Mus musculus Serpinb6c (Serine (or cysteine) peptidase inhibitor, clade B, member 6c)

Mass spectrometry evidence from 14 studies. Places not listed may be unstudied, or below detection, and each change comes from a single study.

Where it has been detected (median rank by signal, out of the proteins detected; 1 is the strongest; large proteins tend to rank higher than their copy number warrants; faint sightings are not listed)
cerebrospinal fluid; rank 1700 of 2800 (1 study)
gastruloids; rank 3000 of 5000 (1 study)
embryonic stem cells; rank 3500 of 5900 (6 studies, 630 to 4700)
thymus; rank 4100 of 8000 (1 study)
pluripotent stem cells; rank 4000 of 7000 (1 study)

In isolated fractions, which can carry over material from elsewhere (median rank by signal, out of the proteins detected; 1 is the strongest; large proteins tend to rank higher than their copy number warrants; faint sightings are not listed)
embryonic stem cells, nucleus; rank 940 of 4200 (1 study)
mesothelial cells, cytosol; rank 1200 of 4200 (1 study)

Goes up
serum/LIF steady state vs 2iL ground state, in mouse E14Tg2a embryonic stem cells: 2.1× (n=3)
2iL to serum/LIF for 7 days vs 2iL, in mouse E14Tg2a embryonic stem cells: 1.8× (n=3)

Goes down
L-carnitine vs none, both under mTOR inhibitor for 2 days, in single pre-implantation mouse embryos: 1.6× (n=5)
FOXO inhibitor vs none, both under mTOR inhibitor for 2 days, in single pre-implantation mouse embryos: 1.9× (n=5)
FOXO inhibitor vs none, both under mTOR inhibitor for 5 days, in single pre-implantation mouse embryos: 1.7× (n=4)
24 h of epiblast-like cell induction vs untreated, in mouse embryonic stem cells (E14TG2a) differentiated towards epiblast-like cells: 2.4× (n=4)
48 h of epiblast-like cell induction vs untreated, in mouse embryonic stem cells (E14TG2a) differentiated towards epiblast-like cells: 16× (n=4)
72 h of epiblast-like cell induction vs untreated, in mouse embryonic stem cells (E14TG2a) differentiated towards epiblast-like cells: quantified only in 0 min (n=4)
epiblast-like stem cells (72 h) vs 2iL ground state, in mouse E14Tg2a embryonic stem cells: quantified only in 2iL ground state (n=3)
2iL to serum/LIF for 3 days vs 2iL, in mouse E14Tg2a embryonic stem cells: quantified only in 2iL ground state (n=3)
XO vs XX wild type, in female 1.8 XX mouse embryonic stem cells: 2.6× (n=6)
epiblast-like cells (48 h differentiation) vs naive embryonic stem cells, both wild type, in epiblast-like cells differentiated for 48 h from mouse J1 embryonic stem cells vs naive mouse J1 embryonic stem cells cultured in 2i/LIF: 8.8× (n=3)
72 h vs 0 h, in mouse embryonic stem cell-derived gastruloids: quantified only in 0 h (n=3)
96 h vs 0 h, in mouse embryonic stem cell-derived gastruloids: quantified only in 0 h (n=3)
120 h vs 0 h, in mouse embryonic stem cell-derived gastruloids: quantified only in 0 h (n=3)